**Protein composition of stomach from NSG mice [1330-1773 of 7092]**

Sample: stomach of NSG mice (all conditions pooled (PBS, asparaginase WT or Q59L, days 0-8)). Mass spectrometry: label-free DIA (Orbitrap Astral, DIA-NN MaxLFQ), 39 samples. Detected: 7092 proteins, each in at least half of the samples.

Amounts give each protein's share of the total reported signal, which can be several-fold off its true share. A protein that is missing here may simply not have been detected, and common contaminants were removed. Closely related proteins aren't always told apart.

1330. Pon2 Serum paraoxonase/arylesterase 2  110 ppm
1331. Impdh2 Inosine-5'-monophosphate dehydrogenase 2  110 ppm
1332. Nfib Nuclear factor 1 B-type  110 ppm
1333. Tomm70 Mitochondrial import receptor subunit TOM70  110 ppm
1334. Shmt2 Serine hydroxymethyltransferase, mitochondrial  110 ppm
1335. Echdc1 Ethylmalonyl-CoA decarboxylase  110 ppm
1336. Caprin1 Caprin-1  110 ppm
1337. Osbp Oxysterol-binding protein 1  110 ppm
1338. Gc Vitamin D-binding protein  110 ppm
1339. QNG1 Queuosine 5'-phosphate N-glycosylase/hydrolase  110 ppm
1340. Snrpd1 Small nuclear ribonucleoprotein Sm D1  110 ppm
1341. Rcn3 Reticulocalbin-3  110 ppm
1342. Dnaja3 DnaJ homolog subfamily A member 3, mitochondrial  110 ppm
1343. Gfus GDP-L-fucose synthase  110 ppm
1344. Akr7a2 Aflatoxin B1 aldehyde reductase member 2  110 ppm
1345. Myom2 Myomesin 2  110 ppm
1346. Ruvbl1 RuvB-like 1  110 ppm
1347. Apex1 DNA repair nuclease/redox regulator APEX1  110 ppm
1348. Cul3 Cullin-3  110 ppm
1349. Ptgis Prostacyclin synthase  110 ppm
1350. Ubqln2 Ubiquilin-2  110 ppm
1351. FAM120A Constitutive coactivator of PPAR-gamma-like protein 1  110 ppm
1352. Chmp4b Charged multivesicular body protein 4b  110 ppm
1353. Acp6 Lysophosphatidic acid phosphatase type 6  110 ppm
1354. Ipo7 Importin-7  110 ppm
1355. Myof Myoferlin  110 ppm
1356. Gstt2 Glutathione S-transferase theta-2  110 ppm
1357. Stim1 Stromal interaction molecule 1  110 ppm
1358. Sf3b1 Splicing factor 3B subunit 1  110 ppm
1359. Sf3b3 Splicing factor 3B subunit 3  110 ppm
1360. Epb41l2 Band 4.1-like protein 2  110 ppm
1361. Myo1e Unconventional myosin-Ie  110 ppm
1362. Endog Endonuclease G, mitochondrial  110 ppm
1363. Grp Gastrin-releasing peptide  110 ppm
1364. Acad10 Acyl-CoA dehydrogenase family member 10  110 ppm
1365. Vwa8 von Willebrand factor A domain-containing protein 8  110 ppm
1366. Nucb2 Nucleobindin-2  110 ppm
1367. Septin8 Septin-8  110 ppm
1368. Mlycd Malonyl-CoA decarboxylase, mitochondrial  110 ppm
1369. BC034090 cDNA sequence BC034090  110 ppm
1370. Clpp ATP-dependent Clp protease proteolytic subunit, mitochondrial  110 ppm
1371. Sec23b Protein transport protein Sec23B  110 ppm
1372. Ptges2 Prostaglandin E synthase 2  110 ppm
1373. Sema4a Semaphorin-4A  110 ppm
1374. Clic4 Chloride intracellular channel protein 4  110 ppm
1375. Myo18a Unconventional myosin-XVIIIa  110 ppm
1376. Sgta Small glutamine-rich tetratricopeptide repeat-containing protein alpha  110 ppm
1377. Dnajb4 DnaJ homolog subfamily B member 4  110 ppm
1378. Hmgb2 High mobility group protein B2  110 ppm
1379. Abcf1 ATP-binding cassette sub-family F member 1  110 ppm
1380. Nt5c3a Cytosolic 5'-nucleotidase 3A  110 ppm
1381. Asph Aspartyl/asparaginyl beta-hydroxylase  110 ppm
1382. Palm Paralemmin-1  110 ppm
1383. Rabif Guanine nucleotide exchange factor MSS4  110 ppm
1384. Cd2ap CD2-associated protein  110 ppm
1385. Pkp1 Plakophilin-1  110 ppm
1386. Timm50 Mitochondrial import inner membrane translocase subunit TIM50  110 ppm
1387. Ank3 Ankyrin-3  110 ppm
1388. Fubp1 Far upstream element-binding protein 1  110 ppm
1389. Pmpcb Mitochondrial-processing peptidase subunit beta  110 ppm
1390. Iscu Iron-sulfur cluster assembly enzyme ISCU  110 ppm
1391. Ppp2r2a Serine/threonine-protein phosphatase 2A 55 kDa regulatory subunit B alpha isoform  110 ppm
1392. Dsg2 Desmoglein-2  110 ppm
1393. Jagn1 Protein jagunal homolog 1  110 ppm
1394. Sfrp1 Secreted frizzled-related protein 1  110 ppm
1395. Cbx1 Chromobox protein homolog 1  110 ppm
1396. Mcts1 Malignant T-cell-amplified sequence 1  110 ppm
1397. Atp6v0a1 V-type proton ATPase 116 kDa subunit a 1  110 ppm
1398. Vps26b Vacuolar protein sorting-associated protein 26B  110 ppm
1399. Napg Gamma-soluble NSF attachment protein  110 ppm
1400. Sord Sorbitol dehydrogenase  110 ppm
1401. Adgrg4 Adhesion G-protein coupled receptor G4  110 ppm
1402. Tecr Very-long-chain enoyl-CoA reductase  110 ppm
1403. Atp6v0d1 V-type proton ATPase subunit d 1  110 ppm
1404. Dap3 Small ribosomal subunit protein mS29  110 ppm
1405. Lsm3 U6 snRNA-associated Sm-like protein LSm3  110 ppm
1406. Tjp1 Tight junction protein 1  110 ppm
1407. Fkbp3 Peptidyl-prolyl cis-trans isomerase FKBP3  110 ppm
1408. Gnaq Guanine nucleotide-binding protein G(q) subunit alpha  110 ppm
1409. Unc45a Protein unc-45 homolog A  110 ppm
1410. Fxr1 RNA-binding protein FXR1  110 ppm
1411. Tpk1 Thiamine pyrophosphokinase 1  110 ppm
1412. Dync1li1 Cytoplasmic dynein 1 light intermediate chain 1  100 ppm
1413. Ociad2 OCIA domain-containing protein 2  100 ppm
1414. Csnk1a1 Casein kinase I isoform alpha  100 ppm
1415. Naa15 N-alpha-acetyltransferase 15, NatA auxiliary subunit  100 ppm
1416. Rbbp7 Histone-binding protein RBBP7  100 ppm
1417. Tmed4 Transmembrane emp24 domain-containing protein 4  100 ppm
1418. Frem2 FRAS1-related extracellular matrix protein 2  100 ppm
1419. Fdps Farnesyl pyrophosphate synthase  100 ppm
1420. Eloc Elongin-C  100 ppm
1421. U2af2 Splicing factor U2AF 65 kDa subunit  100 ppm
1422. Farsa Phenylalanine--tRNA ligase alpha subunit  100 ppm
1423. Arl3 ADP-ribosylation factor-like protein 3  100 ppm
1424. Rnps1 RNA-binding protein with serine-rich domain 1  100 ppm
1425. Dek Protein DEK  100 ppm
1426. Snx3 Sorting nexin-3  100 ppm
1427. F11r Junctional adhesion molecule A  100 ppm
1428. Samhd1 Deoxynucleoside triphosphate triphosphohydrolase SAMHD1  100 ppm
1429. Itpa Inosine triphosphate pyrophosphatase  100 ppm
1430. Rap1gds1 Rap1 GTPase-GDP dissociation stimulator 1  100 ppm
1431. Cbr2 Carbonyl reductase [NADPH] 2  100 ppm
1432. Lzic Protein LZIC  100 ppm
1433. Fam3a Protein FAM3A  100 ppm
1434. Septin6 Septin-6  100 ppm
1435. Col14a1 Collagen alpha-1(XIV) chain  100 ppm
1436. Etf1 Eukaryotic peptide chain release factor subunit 1  100 ppm
1437. Grb2 Growth factor receptor-bound protein 2  100 ppm
1438. Dhx15 ATP-dependent RNA helicase DHX15  100 ppm
1439. Pcmt1 Protein-L-isoaspartate(D-aspartate) O-methyltransferase  100 ppm
1440. Ca9 Carbonic anhydrase 9  100 ppm
1441. Supt16h FACT complex subunit SPT16  100 ppm
1442. Eif3m Eukaryotic translation initiation factor 3 subunit M  100 ppm
1443. Rbmx RNA-binding motif protein, X chromosome  100 ppm
1444. Hip1r Huntingtin-interacting protein 1-related protein  100 ppm
1445. Aldh18a1 Delta-1-pyrroline-5-carboxylate synthase  100 ppm
1446. Aacs Acetoacetyl-CoA synthetase  100 ppm
1447. Myorg Myogenesis-regulating glycosidase  100 ppm
1448. Ap3b1 AP-3 complex subunit beta-1  100 ppm
1449. Eif4g2 Eukaryotic translation initiation factor 4 gamma 2  100 ppm
1450. Plcd1 1-phosphatidylinositol 4,5-bisphosphate phosphodiesterase delta-1  100 ppm
1451. Rps27 Small ribosomal subunit protein eS27  100 ppm
1452. Snap23 Synaptosomal-associated protein 23  100 ppm
1453. Cygb Cytoglobin  100 ppm
1454. Lsm8 U6 snRNA-associated Sm-like protein LSm8  100 ppm
1455. Syn2 Synapsin-2  100 ppm
1456. Stt3b Dolichyl-diphosphooligosaccharide--protein glycosyltransferase subunit STT3B  100 ppm
1457. Chmp3 Charged multivesicular body protein 3  100 ppm
1458. Alcam CD166 antigen  100 ppm
1459. Psap Prosaposin  100 ppm
1460. Ero1a ERO1-like protein alpha  100 ppm
1461. H2-L H-2 class I histocompatibility antigen, L-D alpha chain  100 ppm
1462. Mical1 [F-actin]-monooxygenase MICAL1  100 ppm
1463. Uqcc3 Ubiquinol-cytochrome-c reductase complex assembly factor 3  100 ppm
1464. Mix23 Protein MIX23  100 ppm
1465. Cdh13 Cadherin-13  99 ppm
1466. Rbpms RNA-binding protein with multiple splicing  99 ppm
1467. Tln2 Talin-2  99 ppm
1468. Rpl18a Large ribosomal subunit protein eL20  99 ppm
1469. Nid2 Nidogen-2  99 ppm
1470. Parp1 Poly [ADP-ribose] polymerase 1  99 ppm
1471. Mia3 Transport and Golgi organization protein 1 homolog  99 ppm
1472. Dnm1l Dynamin-1-like protein  99 ppm
1473. Rps17 Small ribosomal subunit protein eS17  99 ppm
1474. Numa1 Nuclear mitotic apparatus protein 1  99 ppm
1475. Tjp2 Tight junction protein 2  99 ppm
1476. Tmem126a Transmembrane protein 126A  99 ppm
1477. Niban2 Protein Niban 2  99 ppm
1478. Gcn1 Stalled ribosome sensor GCN1  99 ppm
1479. Abi3bp ABI family member 3 binding protein  99 ppm
1480. Puf60 Poly(U)-binding-splicing factor PUF60  98 ppm
1481. Map2k4 Dual specificity mitogen-activated protein kinase kinase 4  98 ppm
1482. Myh6 Myosin-6  98 ppm
1483. Skt Sickle tail protein  98 ppm
1484. Psmd8 26S proteasome non-ATPase regulatory subunit 8  98 ppm
1485. Nudt2 Bis(5'-nucleosyl)-tetraphosphatase [asymmetrical]  98 ppm
1486. Anpep Aminopeptidase N  98 ppm
1487. Pmpca Mitochondrial-processing peptidase subunit alpha  98 ppm
1488. Mia2 Melanoma inhibitory activity protein 2  98 ppm
1489. Vsig1 V-set and immunoglobulin domain-containing protein 1  98 ppm
1490. Psat1 Phosphoserine aminotransferase  98 ppm
1491. Usp9x Ubiquitin carboxyl-terminal hydrolase 9X  98 ppm
1492. Hmgcs1 Hydroxymethylglutaryl-CoA synthase, cytoplasmic  97 ppm
1493. Mybbp1a Myb-binding protein 1A  97 ppm
1494. Rbms1 RNA-binding motif, single-stranded-interacting protein 1  97 ppm
1495. Galnt7 N-acetylgalactosaminyltransferase 7  97 ppm
1496. Sarnp SAP domain-containing ribonucleoprotein  97 ppm
1497. Krit1 Krev interaction trapped protein 1  97 ppm
1498. Gfod2 Glucose-fructose oxidoreductase domain-containing protein 2  97 ppm
1499. Srp68 Signal recognition particle subunit SRP68  97 ppm
1500. Jph2 Junctophilin-2  97 ppm
1501. Cobll1 Cordon-bleu protein-like 1  97 ppm
1502. Igfbp7 Insulin-like growth factor-binding protein 7  96 ppm
1503. Plin3 Perilipin-3  96 ppm
1504. Trappc3 Trafficking protein particle complex subunit 3  96 ppm
1505. G3bp1 Ras GTPase-activating protein-binding protein 1  96 ppm
1506. Csnk2a1 Casein kinase II subunit alpha  96 ppm
1507. Acot9 Acyl-coenzyme A thioesterase 9, mitochondrial  96 ppm
1508. Golgb1 Golgin B1  96 ppm
1509. Acbd3 Golgi resident protein GCP60  96 ppm
1510. Orm1 Alpha-1-acid glycoprotein 1  96 ppm
1511. Ak4 Adenylate kinase 4, mitochondrial  95 ppm
1512. Ecm1 Extracellular matrix protein 1  95 ppm
1513. Asl Argininosuccinate lyase  95 ppm
1514. Prmt1 Protein arginine N-methyltransferase 1  95 ppm
1515. Drg1 Developmentally-regulated GTP-binding protein 1  95 ppm
1516. Cnn2 Calponin-2  95 ppm
1517. Snrpa1 U2 small nuclear ribonucleoprotein A'  95 ppm
1518. Ahsg Alpha-2-HS-glycoprotein  95 ppm
1519. Col5a3 Collagen type V alpha 3 chain  95 ppm
1520. RTRAF RNA transcription, translation and transport factor protein  95 ppm
1521. Psmd6 26S proteasome non-ATPase regulatory subunit 6  95 ppm
1522. Sfxn1 Sideroflexin-1  95 ppm
1523. Ppp1r7 Protein phosphatase 1 regulatory subunit 7  95 ppm
1524. Galnt2 Polypeptide N-acetylgalactosaminyltransferase 2  95 ppm
1525. Rmdn1 Regulator of microtubule dynamics protein 1  95 ppm
1526. Fam162a Protein FAM162A  95 ppm
1527. Cog6 Conserved oligomeric Golgi complex subunit 6  94 ppm
1528. Pck2 Phosphoenolpyruvate carboxykinase [GTP], mitochondrial  94 ppm
1529. Gnpda1 Glucosamine-6-phosphate deaminase 1  94 ppm
1530. Mgll Monoglyceride lipase  94 ppm
1531. Rpl31 Large ribosomal subunit protein eL31  94 ppm
1532. Sgcb Beta-sarcoglycan  94 ppm
1533. Tmx1 Thioredoxin-related transmembrane protein 1  94 ppm
1534. Tf Serotransferrin  94 ppm
1535. Oplah 5-oxoprolinase  93 ppm
1536. Cpne1 Copine-1  93 ppm
1537. Pdxk Pyridoxal kinase  93 ppm
1538. Fam234a Protein FAM234A  93 ppm
1539. Thrap3 Thyroid hormone receptor-associated protein 3  93 ppm
1540. Ago2 Protein argonaute-2  93 ppm
1541. Ufl1 E3 UFM1-protein ligase 1  93 ppm
1542. Sec13 Protein SEC13 homolog  93 ppm
1543. Lmo7 LIM domain only 7  93 ppm
1544. Snrpe Small nuclear ribonucleoprotein E  93 ppm
1545. Vill Villin-like protein  93 ppm
1546. Hpcal1 Hippocalcin-like protein 1  92 ppm
1547. Cpd Carboxypeptidase D  92 ppm
1548. Pigt GPI-anchor transamidase component PIGT  92 ppm
1549. Pcnp PEST proteolytic signal-containing nuclear protein  92 ppm
1550. Casp3 Caspase-3  92 ppm
1551. Cp Ceruloplasmin  92 ppm
1552. Ghitm Growth hormone-inducible transmembrane protein  92 ppm
1553. Phyh Phytanoyl-CoA dioxygenase, peroxisomal  92 ppm
1554. Pon3 Serum paraoxonase/lactonase 3  92 ppm
1555. Gss Glutathione synthetase  92 ppm
1556. Cab39l Calcium-binding protein 39-like  92 ppm
1557. Nceh1 Neutral cholesterol ester hydrolase 1  92 ppm
1558. Atp6v1h V-type proton ATPase subunit H  92 ppm
1559. Rangap1 Ran GTPase-activating protein 1  92 ppm
1560. Nomo1 BOS complex subunit NOMO1  92 ppm
1561. Plaa Phospholipase A-2-activating protein  92 ppm
1562. Ufc1 Ubiquitin-fold modifier-conjugating enzyme 1  91 ppm
1563. Rer1 Protein RER1  91 ppm
1564. Susd2 Sushi domain-containing protein 2  91 ppm
1565. Itih3 Inter-alpha-trypsin inhibitor heavy chain H3  91 ppm
1566. Gbe1 1,4-alpha-glucan-branching enzyme  91 ppm
1567. Sptlc2 Serine palmitoyltransferase 2  91 ppm
1568. Txnrd1 Thioredoxin reductase 1, cytoplasmic  91 ppm
1569. Mecr Enoyl-[acyl-carrier-protein] reductase, mitochondrial  91 ppm
1570. Aoc1 Diamine oxidase [copper-containing]  91 ppm
1571. Lrp1 Prolow-density lipoprotein receptor-related protein 1  91 ppm
1572. Ptpn11 Tyrosine-protein phosphatase non-receptor type 11  91 ppm
1573. Cse1l Exportin-2  91 ppm
1574. Tmem109 Voltage-gated monoatomic cation channel TMEM109  91 ppm
1575. Prrc1 Protein PRRC1  91 ppm
1576. Metap1 Methionine aminopeptidase 1  91 ppm
1577. Bub3 Mitotic checkpoint protein BUB3  90 ppm
1578. Smarcc2 SWI/SNF complex subunit SMARCC2  90 ppm
1579. Sec23a Protein transport protein Sec23A  90 ppm
1580. Sf3b2 Splicing factor 3B subunit 2  90 ppm
1581. Mlec Malectin  90 ppm
1582. Coa7 Cytochrome c oxidase assembly factor 7  90 ppm
1583. Cap2 Adenylyl cyclase-associated protein 2  90 ppm
1584. Alyref THO complex subunit 4  90 ppm
1585. Glg1 Golgi apparatus protein 1  90 ppm
1586. Ist1 IST1 homolog  90 ppm
1587. Npepl1 Probable aminopeptidase NPEPL1  90 ppm
1588. Adss1 Adenylosuccinate synthetase isozyme 1  90 ppm
1589. Aip AH receptor-interacting protein  90 ppm
1590. Slc25a22 Mitochondrial glutamate carrier 1  90 ppm
1591. Ruvbl2 RuvB-like 2  90 ppm
1592. Nfu1 NFU1 iron-sulfur cluster scaffold homolog, mitochondrial  90 ppm
1593. Dhrs4 Dehydrogenase/reductase SDR family member 4  90 ppm
1594. Gmfb Glia maturation factor beta  90 ppm
1595. Rbm39 RNA-binding protein 39  90 ppm
1596. Ormdl2 ORM1-like protein 2  90 ppm
1597. Mpi Mannose-6-phosphate isomerase  90 ppm
1598. Neb Nebulin  90 ppm
1599. Slc9a1 Sodium/hydrogen exchanger 1  89 ppm
1600. Baiap2l1 BAR/IMD domain-containing adapter protein 2-like 1  89 ppm
1601. Shmt1 Serine hydroxymethyltransferase, cytosolic  89 ppm
1602. Gnao1 Guanine nucleotide-binding protein G(o) subunit alpha  89 ppm
1603. Vapb Vesicle-associated membrane protein-associated protein B  89 ppm
1604. Bzw2 eIF5-mimic protein 1  89 ppm
1605. Tmem11 Transmembrane protein 11, mitochondrial  89 ppm
1606. Dhrs7 Dehydrogenase/reductase SDR family member 7  89 ppm
1607. Hnrnpr Heterogeneous nuclear ribonucleoprotein Q  89 ppm
1608. Slc25a35 Solute carrier family 25 member 35  89 ppm
1609. Uap1 UDP-N-acetylhexosamine pyrophosphorylase  89 ppm
1610. Esyt2 Extended synaptotagmin-2  89 ppm
1611. Stoml2 Stomatin-like protein 2, mitochondrial  88 ppm
1612. Hdhd3 Haloacid dehalogenase-like hydrolase domain-containing protein 3  88 ppm
1613. Pdcd10 Programmed cell death protein 10  88 ppm
1614. D2hgdh D-2-hydroxyglutarate dehydrogenase, mitochondrial  88 ppm
1615. Cadm3 Cell adhesion molecule 3  88 ppm
1616. Sec24c SEC24 homolog C, COPII coat complex component  88 ppm
1617. Dag1 Dystroglycan 1  88 ppm
1618. Slc29a1 Equilibrative nucleoside transporter 1  88 ppm
1619. Afdn Afadin  88 ppm
1620. Derl1 Derlin-1  88 ppm
1621. Dsc2 Desmocollin-2  88 ppm
1622. Larp1 La-related protein 1  88 ppm
1623. Hmox2 Heme oxygenase 2  88 ppm
1624. Mars1 Methionine--tRNA ligase, cytoplasmic  88 ppm
1625. Mycbp c-Myc-binding protein  88 ppm
1626. Sh3glb2 Endophilin-B2  88 ppm
1627. Paox Peroxisomal N(1)-acetyl-spermine/spermidine oxidase  87 ppm
1628. Dsg3 Desmoglein-3  87 ppm
1629. Stmn1 Stathmin  87 ppm
1630. Akap12 A-kinase anchor protein 12  87 ppm
1631. Nop56 Nucleolar protein 56  87 ppm
1632. Ddx21 Nucleolar RNA helicase 2  87 ppm
1633. Gng12 Guanine nucleotide-binding protein G(I)/G(S)/G(O) subunit gamma-12  87 ppm
1634. Mtpn Myotrophin  87 ppm
1635. Nln Neurolysin, mitochondrial  87 ppm
1636. Pde5a cGMP-specific 3',5'-cyclic phosphodiesterase  87 ppm
1637. Uap1l1 UDP-N-acetylhexosamine pyrophosphorylase-like protein 1  87 ppm
1638. Rab3gap1 Rab3 GTPase-activating protein catalytic subunit  87 ppm
1639. Ube3a Ubiquitin-protein ligase E3A  87 ppm
1640. Psmc6 26S proteasome regulatory subunit 10B  87 ppm
1641. Klc2 Kinesin light chain 2  87 ppm
1642. Atp6v0c V-type proton ATPase 16 kDa proteolipid subunit c  86 ppm
1643. Aimp2 Aminoacyl tRNA synthase complex-interacting multifunctional protein 2  86 ppm
1644. Chp1 Calcineurin B homologous protein 1  86 ppm
1645. Pfkfb2 6-phosphofructo-2-kinase/fructose-2,6-bisphosphatase 2  86 ppm
1646. Cym Chymosin  86 ppm
1647. Ndufv3 NADH dehydrogenase [ubiquinone] flavoprotein 3, mitochondrial  86 ppm
1648. Btf3 Transcription factor BTF3  86 ppm
1649. Pfdn1 Prefoldin subunit 1  86 ppm
1650. Bax Apoptosis regulator BAX  86 ppm
1651. Pdcd4 Programmed cell death protein 4  86 ppm
1652. Dysf Dysferlin  86 ppm
1653. Ilf3 Interleukin enhancer-binding factor 3  86 ppm
1654. Pfdn2 Prefoldin subunit 2  86 ppm
1655. Ncln BOS complex subunit NCLN  86 ppm
1656. Emc2 ER membrane protein complex subunit 2  86 ppm
1657. Gpld1 Phosphatidylinositol-glycan-specific phospholipase D  85 ppm
1658. Lbr Delta(14)-sterol reductase LBR  85 ppm
1659. Gimap4 GTPase IMAP family member 4  85 ppm
1660. Flii Protein flightless-1 homolog  85 ppm
1661. Add3 Gamma-adducin  85 ppm
1662. Sec63 Translocation protein SEC63 homolog  85 ppm
1663. Cops3 COP9 signalosome complex subunit 3  85 ppm
1664. Akr1c19 Aldo-keto reductase family 1, member C19  85 ppm
1665. Azgp1 Zinc-alpha-2-glycoprotein  85 ppm
1666. Map1a Microtubule-associated protein 1A  85 ppm
1667. Aldh1l2 Mitochondrial 10-formyltetrahydrofolate dehydrogenase  85 ppm
1668. Emc1 ER membrane protein complex subunit 1  85 ppm
1669. Crkl Crk-like protein  85 ppm
1670. Oxsr1 Serine/threonine-protein kinase OSR1  85 ppm
1671. Wasf2 Actin-binding protein WASF2  85 ppm
1672. Ldb3 LIM domain-binding protein 3  85 ppm
1673. Gart Trifunctional purine biosynthetic protein adenosine-3  84 ppm
1674. Snx1 Sorting nexin-1  84 ppm
1675. Ppfibp2 Liprin-beta-2  84 ppm
1676. Ppme1 Protein phosphatase methylesterase 1  84 ppm
1677. Jpt2 Jupiter microtubule associated homolog 2  84 ppm
1678. Tom1l2 TOM1-like protein 2  84 ppm
1679. Cops2 COP9 signalosome complex subunit 2  84 ppm
1680. Usp31 ubiquitinyl hydrolase 1  84 ppm
1681. Ube2i SUMO-conjugating enzyme UBC9  84 ppm
1682. Slk STE20-like serine/threonine-protein kinase  84 ppm
1683. Coq8a Atypical kinase COQ8A, mitochondrial  84 ppm
1684. Coasy Bifunctional coenzyme A synthase  83 ppm
1685. Abi1 Abl interactor 1  83 ppm
1686. Csad Cysteine sulfinic acid decarboxylase  83 ppm
1687. Prkag1 5'-AMP-activated protein kinase subunit gamma-1  83 ppm
1688. Uba2 SUMO-activating enzyme subunit 2  83 ppm
1689. Ces2e Pyrethroid hydrolase Ces2e  83 ppm
1690. Vsig2 V-set and immunoglobulin domain-containing protein 2  83 ppm
1691. Gar1 H/ACA ribonucleoprotein complex subunit 1  83 ppm
1692. Nckap1 Nck-associated protein 1  83 ppm
1693. Ugt2b34 UDP-glucuronosyltransferase  83 ppm
1694. Pakap PALM2-AKAP2 fusion protein  83 ppm
1695. Arhgef1 Rho guanine nucleotide exchange factor 1  83 ppm
1696. Ano10 Anoctamin-10  83 ppm
1697. Sae1 SUMO-activating enzyme subunit 1  83 ppm
1698. Usp10 Ubiquitin carboxyl-terminal hydrolase 10  83 ppm
1699. Cnot1 CCR4-NOT transcription complex subunit 1  83 ppm
1700. Rock1 Rho-associated protein kinase 1  83 ppm
1701. Copg2 Coatomer subunit gamma-2  83 ppm
1702. Fat1 FAT atypical cadherin 1  82 ppm
1703. Czib CXXC motif containing zinc binding protein  82 ppm
1704. Sbds Ribosome maturation protein SBDS  82 ppm
1705. Apoe Apolipoprotein E  82 ppm
1706. Vcan Versican core protein  82 ppm
1707. Smc1a Structural maintenance of chromosomes protein 1A  82 ppm
1708. Epb41 Protein 4.1  82 ppm
1709. Arl8a ADP-ribosylation factor-like protein 8A  82 ppm
1710. Man2a1 Alpha-mannosidase 2  82 ppm
1711. Stat1 Signal transducer and activator of transcription 1  82 ppm
1712. Nherf2 Na(+)/H(+) exchange regulatory cofactor NHE-RF2  82 ppm
1713. Rab9a Ras-related protein Rab-9A  82 ppm
1714. Cars1 Cysteine--tRNA ligase, cytoplasmic  82 ppm
1715. Gal Galanin peptides  82 ppm
1716. Dync1li2 Cytoplasmic dynein 1 light intermediate chain 2  82 ppm
1717. Nhlrc2 NHL repeat-containing protein 2  82 ppm
1718. Slfn14 Protein SLFN14  82 ppm
1719. Pcna Proliferating cell nuclear antigen  82 ppm
1720. Dglucy D-glutamate cyclase, mitochondrial  82 ppm
1721. Rpe Ribulose-phosphate 3-epimerase  82 ppm
1722. Lancl1 Glutathione S-transferase LANCL1  81 ppm
1723. Cops6 COP9 signalosome complex subunit 6  81 ppm
1724. Tcea1 Transcription elongation factor A protein 1  81 ppm
1725. Htatip2 Protein HTATIP2  81 ppm
1726. Vil1 Villin-1  81 ppm
1727. Nsun2 RNA cytosine C(5)-methyltransferase NSUN2  81 ppm
1728. Ppil1 Peptidyl-prolyl cis-trans isomerase-like 1  81 ppm
1729. Huwe1 E3 ubiquitin-protein ligase HUWE1  81 ppm
1730. Ranbp2 E3 SUMO-protein ligase RanBP2  81 ppm
1731. Engase Cytosolic endo-beta-N-acetylglucosaminidase  81 ppm
1732. Add1 Alpha-adducin  81 ppm
1733. Tfam Transcription factor A, mitochondrial  81 ppm
1734. Scfd1 Sec1 family domain-containing protein 1  81 ppm
1735. Appl2 DCC-interacting protein 13-beta  81 ppm
1736. Rps24 Small ribosomal subunit protein eS24  81 ppm
1737. Lamtor5 Ragulator complex protein LAMTOR5  81 ppm
1738. Araf Serine/threonine-protein kinase A-Raf  81 ppm
1739. Dpm1 Dolichol-phosphate mannosyltransferase subunit 1  81 ppm
1740. Ppm1a Protein phosphatase 1A  81 ppm
1741. Bin1 Myc box-dependent-interacting protein 1  80 ppm
1742. Pdap1 28 kDa heat- and acid-stable phosphoprotein  80 ppm
1743. Htt Huntingtin  80 ppm
1744. Emc4 ER membrane protein complex subunit 4  80 ppm
1745. Scarb2 Lysosome membrane protein 2  80 ppm
1746. Cops4 COP9 signalosome complex subunit 4  80 ppm
1747. Mpdu1 Mannose-P-dolichol utilization defect 1 protein  80 ppm
1748. Mtfp1 Mitochondrial fission process protein 1  80 ppm
1749. Dpp7 Dipeptidyl peptidase 2  80 ppm
1750. Entpd1 Ectonucleoside triphosphate diphosphohydrolase 1  80 ppm
1751. Man1a1 Mannosyl-oligosaccharide 1,2-alpha-mannosidase IA  80 ppm
1752. Efemp1 EGF-containing fibulin-like extracellular matrix protein 1  80 ppm
1753. C1qtnf9 Complement C1q and tumor necrosis factor-related protein 9  80 ppm
1754. Prkar1a cAMP-dependent protein kinase type I-alpha regulatory subunit  80 ppm
1755. Clip1 CAP-Gly domain-containing linker protein 1  80 ppm
1756. Dnajc16 DnaJ homolog subfamily C member 16  80 ppm
1757. Stxbp2 Syntaxin-binding protein 2  80 ppm
1758. Hacd3 Very-long-chain (3R)-3-hydroxyacyl-CoA dehydratase 3  80 ppm
1759. Ddx46 Probable ATP-dependent RNA helicase DDX46  80 ppm
1760. Gnpat Dihydroxyacetone phosphate acyltransferase  80 ppm
1761. Nipsnap3b Protein NipSnap homolog 3B  79 ppm
1762. Usp14 Ubiquitin carboxyl-terminal hydrolase 14  79 ppm
1763. Sf3a1 Splicing factor 3A subunit 1  79 ppm
1764. Galk2 N-acetylgalactosamine kinase  79 ppm
1765. Gga1 ADP-ribosylation factor-binding protein GGA1  79 ppm
1766. Ago1 Protein argonaute-1  79 ppm
1767. Snx5 Sorting nexin-5  79 ppm
1768. Ostf1 Osteoclast-stimulating factor 1  79 ppm
1769. Cops5 COP9 signalosome complex subunit 5  79 ppm
1770. Faf2 FAS-associated factor 2  79 ppm
1771. Gid8 Glucose-induced degradation protein 8 homolog  79 ppm
1772. Bclaf1 Bcl-2-associated transcription factor 1  79 ppm
1773. Smpd2 Sphingomyelin phosphodiesterase 2  79 ppm